40S ribosomal protein S8 (CHLRE_06g272800v5), Chlamydomonas reinhardtii

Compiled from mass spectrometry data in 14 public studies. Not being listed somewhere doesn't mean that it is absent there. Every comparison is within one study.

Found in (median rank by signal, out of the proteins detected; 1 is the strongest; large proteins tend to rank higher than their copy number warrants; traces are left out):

  cultured cells; #140 of 2600 (11 studies, middle half 100 to 180)

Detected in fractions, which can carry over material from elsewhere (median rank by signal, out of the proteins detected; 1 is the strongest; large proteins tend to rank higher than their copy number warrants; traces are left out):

  cultured cells, thylakoids; #150 of 2200 (1 study)
  cultured cells, membranes; #160 of 1800 (1 study)
  culture medium; #120 of 450 (1 study)
  cilia; #320 of 1100 (1 study)

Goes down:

  very low CO2 (24 h) vs high CO2, in wild type, in Chlamydomonas reinhardtii CC-4349 cells grown photoautotrophically: 1.7x (n=6)